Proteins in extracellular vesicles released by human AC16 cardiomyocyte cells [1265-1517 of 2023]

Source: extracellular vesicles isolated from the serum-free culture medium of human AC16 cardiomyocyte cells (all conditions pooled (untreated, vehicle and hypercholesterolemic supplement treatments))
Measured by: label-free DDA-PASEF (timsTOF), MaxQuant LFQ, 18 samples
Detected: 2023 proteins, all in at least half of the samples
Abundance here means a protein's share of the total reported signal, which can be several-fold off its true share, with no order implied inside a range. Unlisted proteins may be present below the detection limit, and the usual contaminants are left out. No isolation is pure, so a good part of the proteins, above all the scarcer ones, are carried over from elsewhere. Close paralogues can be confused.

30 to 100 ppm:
Gene	Accession	Annotated in
AAK1	Q2M2I8	cell membrane and membrane
ABI2	Q9NYB9	cytoplasm and nucleus
ACP1	P24666	cytoplasm
ADD3	Q9UEY8	cytoplasm and cytoskeleton
ADRM1	Q16186	cytoplasm and nucleus
AGL	P35573	cytoplasm
ALAD	P13716	cytoplasm and cytosol
ALKBH5	Q6P6C2	nucleus
AMPD2	Q01433	
AP1G1	O43747	Golgi and cytoplasmic vesicle
AP3D1	O14617	cytoplasm and Golgi
APOBEC3C	Q9NRW3	nucleus and cytoplasm
APPL2	Q8NEU8	early endosome membrane and nucleus
ARGLU1	Q9NWB6	nucleus and chromosome
ARHGAP17	Q68EM7	membrane and cytoplasm
ARHGEF1	Q92888	cytoplasm and membrane
ARHGEF2	Q92974	cytoplasm and cytoskeleton
ARL8B	Q9NVJ2	late endosome membrane and lysosome
ARPC1A	Q92747	cytoplasm and cytoskeleton
ARPC5L	Q9BPX5	cytoplasm and cytoskeleton
ARRDC1	Q8N5I2	cell membrane
ATG4B	Q9Y4P1	cytoplasm and cytosol
ATP2B1	P20020	cell membrane and basolateral cell membrane
ATXN2L	Q8WWM7	membrane and cytoplasm
BCAM	P50895	cell membrane
BCAP31	P51572	endoplasmic reticulum
BLVRB	P30043	cytoplasm
BRIX1	Q8TDN6	nucleus and nucleolus
BYSL	Q13895	cytoplasm and nucleus
BZW2	Q9Y6E2	cytoplasm
CACNA2D1	P54289	membrane and cell membrane
CAPG	P40121	nucleus and cytoplasm
CAPN1	P07384	cytoplasm and cell membrane
CARHSP1	Q9Y2V2	cytoplasm and p-body
CARM1	Q86X55	nucleus and cytoplasm
CAST	P20810	
CAVIN2	O95810	cytoplasm and cytosol
CAVIN3	Q969G5	cytoplasm and membrane
CCDC6	Q16204	cytoplasm and cytoskeleton
CDH2	P19022	cell membrane and sarcolemma
CFL2	Q9Y281	nucleus and cytoplasm
CHD4	Q14839	nucleus and cytoplasm
CHMP6	Q96FZ7	endomembrane system and endosome membrane
CHTOP	Q9Y3Y2	nucleus and nucleolus
CMTR1	Q8N1G2	nucleus
COASY	Q13057	cytoplasm and mitochondrion
COL4A2	P08572	secreted and extracellular space
COTL1	Q14019	cytoplasm and cytoskeleton
CSK	P41240	cytoplasm and cell membrane
CSNK2A2	P19784	nucleus and cytoplasm
CSTF1	Q05048	nucleus
CTBP1	Q13363	cytoplasm and nucleus
CTNNBL1	Q8WYA6	nucleus and cytoplasm
CUL1	Q13616	
CUL4A	Q13619	
CXCL12	P48061	secreted
DBI	P07108	endoplasmic reticulum and Golgi
DCTN4	Q9UJW0	cytoplasm and cytoskeleton
DDAH2	O95865	cytoplasm and mitochondrion
DDT/DDTL	P30046	cytoplasm
DDX46	Q7L014	nucleus and cajal body
DHX16	O60231	nucleus and nucleoplasm
DKC1	O60832	nucleus and nucleolus
DLD	P09622	mitochondrion and nucleus
DLG1	Q12959	cell membrane and basolateral cell membrane
DNAJC21	Q5F1R6	cytoplasm and nucleus
DNAJC7	Q99615	cytoplasm and nucleus
DRG1	Q9Y295	nucleus and cytoplasm
EIF2AK2	P19525	cytoplasm and nucleus
EIF2B2	P49770	cytoplasm and cytosol
EIF2B3	Q9NR50	cytoplasm and cytosol
EIF4G2	P78344	
ELP1	O95163	cytoplasm and nucleus
EPS8	Q12929	cytoplasm and cell cortex
ESYT1	Q9BSJ8	endoplasmic reticulum and cell membrane
ETFB	P38117	mitochondrion
EXOC4	Q96A65	midbody and midbody ring
EXOSC1	Q9Y3B2	nucleus and nucleolus
EXOSC2	Q13868	cytoplasm and nucleus
EXOSC5	Q9NQT4	nucleus and nucleolus
EXOSC6	Q5RKV6	cytoplasm and nucleus
EXOSC8	Q96B26	cytoplasm and nucleus
EXOSC9	Q06265	cytoplasm and nucleus
EXT1	Q16394	Golgi and endoplasmic reticulum
EXTL2	Q9UBQ6	endoplasmic reticulum and secreted
FAM3C	Q92520	secreted and cytoplasmic vesicle
FKBP10	Q96AY3	endoplasmic reticulum
FN3KRP	Q9HA64	
FST	P19883	secreted and nucleus
FUBP1	Q96AE4	nucleus
FUCA2	Q9BTY2	secreted
GJA1	P17302	cell membrane and cell junction
GJC1	P36383	cell membrane and cell junction
GLO1	Q04760	
GLRX3	O76003	cytoplasm and cytosol
GMPPB	Q9Y5P6	cytoplasm
GNAQ	P50148	cell membrane and Golgi
GOLGA7	Q7Z5G4	Golgi
GOLGB1	Q14789	Golgi
GOLM1	Q8NBJ4	Golgi
GRHPR	Q9UBQ7	
GSK3B	P49841	cytoplasm and nucleus
HBS1L	Q9Y450	cytoplasm
HDGF	P51858	nucleus and cytoplasm
HDGFL2	Q7Z4V5	nucleus and cytoplasm
HEG1	Q9ULI3	cell membrane and cell junction
HEXB	P07686	lysosome and cytoplasmic vesicle
HGS	O14964	cytoplasm and early endosome membrane
HK2	P52789	mitochondrion and cytoplasm
HOOK3	Q86VS8	cytoplasm and cytoskeleton
HS2ST1	Q7LGA3	Golgi
IGF2BP1	Q9NZI8	nucleus and cytoplasm
IGF2BP3	O00425	nucleus and cytoplasm
ITCH	Q96J02	cell membrane and cytoplasm
ITGBL1	O95965	secreted
ITPA	Q9BY32	cytoplasm
KDM1A	O60341	nucleus and chromosome
KIF23	Q02241	nucleus and cytoplasm
KLC4	Q9NSK0	cytoplasm and cytoskeleton
KTN1	Q86UP2	endoplasmic reticulum
LAMB2	P55268	secreted and extracellular space
LASP1	Q14847	cytoplasm and cell cortex
LLPH	Q9BRT6	nucleus and nucleolus
LMAN2	Q12907	endoplasmic reticulum and Golgi
LMNB2	Q03252	nucleus
LSM12	Q3MHD2	cytoplasm
LSM14B	Q9BX40	cytoplasm and cytoplasmic ribonucleoprotein granule
LTBP3	Q9NS15	secreted and extracellular space
LTV1	Q96GA3	cytoplasm
MACF1	Q9UPN3	cytoplasm and cytoskeleton
MAGOHB/MAGOH	Q96A72	nucleus
MAN2A1	Q16706	Golgi
MAP1A	P78559	cytoplasm and cytoskeleton
MAP4K4/TNIK	O95819	cytoplasm
MBTPS1	Q14703	endoplasmic reticulum and Golgi
MCAM	P43121	membrane
MCTS1	Q9ULC4	cytoplasm
MEAK7	Q6P9B6	membrane and cytoplasm
MOB1A/MOB1B	Q9H8S9	
MPZL1	O95297	membrane
MRI1	Q9BV20	nucleus and cytoplasm
MT2A/MT1M/MT1X/…	P02795	
MYDGF	Q969H8	secreted and endoplasmic reticulum
MYO6	Q9UM54	Golgi and nucleus
NCAPH	Q15003	nucleus and cytoplasm
NEDD1	Q8NHV4	cytoplasm and cytoskeleton
NEK7	Q8TDX7	nucleus and cytoplasm
NEK9	Q8TD19	cytoplasm and nucleus
NELFE	P18615	nucleus and chromosome
NIFK	Q9BYG3	nucleus and nucleolus
NMD3	Q96D46	cytoplasm and nucleus
NOP2	P46087	nucleus and nucleolus
NPTN	Q9Y639	cell membrane and postsynaptic density
NSUN2	Q08J23	nucleus and nucleolus
NUDCD1	Q96RS6	cytoplasm and nucleus
NUDT21	O43809	nucleus and cytoplasm
OLFML3	Q9NRN5	secreted
PAF1	Q8N7H5	nucleus
PAK2	Q13177	cytoplasm and nucleus
PDCD4	Q53EL6	nucleus and cytoplasm
PEF1	Q9UBV8	cytoplasm and endoplasmic reticulum
PFDN1	O60925	
PFDN5	Q99471	nucleus and cytoplasm
PHPT1	Q9NRX4	cytoplasm
PICALM	Q13492	cell membrane and membrane
PLAA	Q9Y263	nucleus and cytoplasm
PLCG1	P19174	cell projection and lamellipodium
PNP	P00491	cytoplasm
POLR1C	O15160	nucleus and nucleolus
POLR2A	P24928	nucleus and cytoplasm
POLR2E	P19388	nucleus and nucleolus
PPP2R5D	Q14738	cytoplasm and nucleus
PRIM2	P49643	
PRPF31	Q8WWY3	nucleus and cajal body
PRPSAP1	Q14558	
PRRC2C	Q9Y520	cytoplasm and stress granule
PSMB10	P40306	cytoplasm and nucleus
PSMG1	O95456	cytoplasm and endoplasmic reticulum
PTPN1	P18031	endoplasmic reticulum
PTPN12	Q05209	cytoplasm and cell junction
PVR	P15151	cell membrane and secreted
RAB13	P51153	cell membrane and cytoplasmic vesicle membrane
RAB18	Q9NP72	endoplasmic reticulum and Golgi
RAB23	Q9ULC3	cell membrane and cytoplasm
RAB3B	P20337	cell membrane and Golgi
RAB5B	P61020	cell membrane and early endosome membrane
RALA	P11233	cell membrane and cleavage furrow
RAP2B	P61225	recycling endosome membrane
RASA1	P20936	cytoplasm
RBM22	Q9NW64	nucleus and cytoplasm
RBX1	P62877	cytoplasm and nucleus
RHEB	Q15382	endomembrane system and lysosome
RHOG	P84095	cell membrane
RNF20	Q5VTR2	nucleus
RO60	P10155	cytoplasm
ROCK1	Q13464	cytoplasm and cytoskeleton
ROCK2	O75116	cytoplasm and cell membrane
RPS6KA1	Q15418	nucleus and cytoplasm
S100A16	Q96FQ6	nucleus and nucleolus
SART1	O43290	nucleus
SART3	Q15020	nucleus and nucleoplasm
SCAMP2	O15127	Golgi and recycling endosome membrane
SDHA	P31040	mitochondrion
SEC23IP	Q9Y6Y8	cytoplasmic vesicle and copii-coated vesicle membrane
SEC24A	O95486	cytoplasmic vesicle and copii-coated vesicle membrane
SERPINB2	P05120	cytoplasm and secreted
SGTA	O43765	cytoplasm and nucleus
SLIT2	O94813	secreted
SMU1	Q2TAY7	cytoplasm and nucleus
SNAPIN	O95295	membrane and cytoplasm
SNTB2	Q13425	membrane and cytoplasmic vesicle
SNW1	Q13573	nucleus
SPAG9	O60271	cytoplasm and perinuclear region
SQSTM1	Q13501	cytoplasmic vesicle and autophagosome
SRM	P19623	
SRP54	P61011	nucleus and cytoplasm
SRRM1	Q8IYB3	nucleus
SRSF5	Q13243	nucleus
STK4	Q13043	cytoplasm and nucleus
STXBP1	P61764	cytoplasm and cytosol
STXBP3	O00186	cytoplasm and cytosol
SYPL1	Q16563	cytoplasmic vesicle membrane and melanosome
TAF15	Q92804	nucleus and cytoplasm
TBC1D15	Q8TC07	cytoplasm
TBC1D2	Q9BYX2	cytoplasm and cytoplasmic vesicle
TBCD	Q9BTW9	cell junction and tight junction
TM9SF3	Q9HD45	membrane
TM9SF4	Q92544	membrane and Golgi
TP53RK	Q96S44	cytoplasm and nucleus
TPBG	Q13641	cell membrane
TRIP13	Q15645	
TRMT61A	Q96FX7	nucleus
TSNAX	Q99598	cytoplasm and perinuclear region
TSPAN14	Q8NG11	cell membrane
TUBGCP3	Q96CW5	cytoplasm and cytoskeleton
TWF1	Q12792	cytoplasm and cytoskeleton
TXLNA	P40222	
UBA5	Q9GZZ9	cytoplasm and nucleus
UBA6	A0AVT1	
UBAP2L	Q14157	nucleus and chromosome
USP39	Q53GS9	nucleus
USP7	Q93009	nucleus and cytoplasm
VAPB	O95292	endoplasmic reticulum
VPS45	Q9NRW7	Golgi and endosome membrane
VPS52	Q8N1B4	Golgi and endosome membrane
WDR11	Q9BZH6	cytoplasm and cytoskeleton
WDR26	Q9H7D7	cytoplasm and nucleus
WDR5	P61964	nucleus
WDR77	Q9BQA1	nucleus and cytoplasm
WNT5B	Q9H1J7	secreted and extracellular space
WRAP53	Q9BUR4	nucleus and cajal body
ZC3H15	Q8WU90	cytoplasm and nucleus
ZYX	Q15942	cytoplasm and cytoskeleton